Bacteroides thetaiotaomicron BT_0761, DUF3352 domain-containing protein [Q8A9Q4]

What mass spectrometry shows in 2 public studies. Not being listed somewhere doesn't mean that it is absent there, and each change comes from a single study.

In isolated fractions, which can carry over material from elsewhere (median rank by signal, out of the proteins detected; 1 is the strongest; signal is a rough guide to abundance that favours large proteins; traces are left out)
• cultured cells, membranes | no. 350 of 3200 (1 study)

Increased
• rokA deletion in ppGpp0 background vs ppGpp0 alone, in whole cells of Bacteroides thetaiotaomicron VPI-5482: quantified only in Δglk ppGpp0 (n=6)

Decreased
• bamH deletion vs wild type, in total membrane fraction of Bacteroides thetaiotaomicron VPI-5482 cultured anaerobically in rich medium: 1.6x (n=3)